# PP_4421 (Aminotransferase, class III) in Pseudomonas putida [Q88EN3]

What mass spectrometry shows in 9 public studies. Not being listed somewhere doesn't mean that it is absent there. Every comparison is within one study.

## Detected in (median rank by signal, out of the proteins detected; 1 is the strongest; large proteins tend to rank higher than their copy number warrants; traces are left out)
• cultured cells | no. 780 of 2100 (7 studies, 500 to 1600)

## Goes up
• p-coumarate added to D-alanine and L-malate vs D-alanine and L-malate alone — engineered Pseudomonas putida KT2440 strain grown in M9 minimal medium — 1.5-fold (n=3)
• acetate vs glucose as carbon source — Pseudomonas putida KT2440 wild-type strain cultures — 5.8-fold (n=3)
• glucose with acetate vs glucose alone — Pseudomonas putida KT2440 wild-type strain cultures — 2.7-fold (n=3)
• evolved strain LSM1 vs parental strain JE3692, both in glucose minimal medium — cells of engineered Pseudomonas putida KT2440 strains — 8.8-fold (n=4)
• evolved strain LSM1 vs parental strain JE3692, both in high sugar mixture medium — cells of engineered Pseudomonas putida KT2440 strains — 5.2-fold (n=4)
• 48 h vs 8 h in deepwell plates — Pseudomonas putida KT2440 engineered strain 2595 — 3.8-fold (n=3)
• 24 h vs 8 h in tubes — Pseudomonas putida KT2440 engineered strain 2595 — 4-fold (n=3)
• 48 h vs 8 h in tubes — Pseudomonas putida KT2440 engineered strain 2595 — 7.7-fold (n=3)
• acetate vs glucose as sole carbon source — rhamnolipid-producing Pseudomonas putida JAG1 (KT2440 derivative) cells grown in M9 mineral medium — 2.2-fold (n=5)
• acetate-evolved clone vs parental strain, both grown in 100 mM acetate — genome-reduced Pseudomonas putida KT2440 SEM1.4 cells grown on acetate minimal medium — 10-fold (n=4)
• gacA E197K and fabB L77P double mutant vs parental strain, both grown in 100 mM acetate — genome-reduced Pseudomonas putida KT2440 SEM1.4 cells grown on acetate minimal medium — 5.1-fold (n=4)

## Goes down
• L-malate added to D-alanine vs D-alanine alone — engineered Pseudomonas putida KT2440 strain grown in M9 minimal medium — 2.6-fold (n=3)
• 1 g/L isoprenol vs glucose — Pseudomonas putida KT2440 wild-type cells carrying plasmid pTE518 — 3.6-fold (n=2)
• 2 g/L isoprenol vs glucose — Pseudomonas putida KT2440 wild-type cells carrying plasmid pTE518 — 8.4-fold (n=2)